Diglycerol

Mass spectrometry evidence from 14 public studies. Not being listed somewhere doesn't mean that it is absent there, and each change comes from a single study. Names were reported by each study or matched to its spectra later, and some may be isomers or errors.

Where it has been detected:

  urine (Homo sapiens) [2 studies]
  feces (Homo sapiens) [2 studies]
  cultured cells (Auxenochlorella protothecoides) [1 study]
  feces (Felis catus) [1 study]
  liver (Homo sapiens) [1 study]
  blood plasma (Homo sapiens) [1 study]
  blood plasma (Mirounga angustirostris) [1 study]
  cecal contents (Mus musculus with Bacteroides thetaiotaomicron with Clostridium sporogenes with Escherichia coli) [1 study]
  cecal contents (Mus musculus with Bacteroides thetaiotaomicron with Clostridium sporogenes with Escherichia coli with Clostridioides difficile) [1 study]
  blood serum (Mus musculus) [1 study]
  feces (microbial community with Canis lupus familiaris) [1 study]
  feces (microbial community with Homo sapiens) [1 study]

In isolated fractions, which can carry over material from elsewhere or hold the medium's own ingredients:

  cultured cells, culture medium (Escherichia coli) [1 study]

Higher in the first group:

  120 min vs 0 min of insulin infusion, late fasting [blood plasma of fasting northern elephant seals]: 1.7× (n=5)

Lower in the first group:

  wild-type C. difficile R20291 infection vs uninfected [cecal contents of gnotobiotic Swiss Webster mice colonized with B. thetaiotaomicron, C. sporogenes and E. coli]: 1.6× (n=4)
  wild-type vs toxin-deficient C. difficile R20291 infection [cecal contents of gnotobiotic Swiss Webster mice colonized with B. thetaiotaomicron, C. sporogenes and E. coli]: 1.6× (n=5)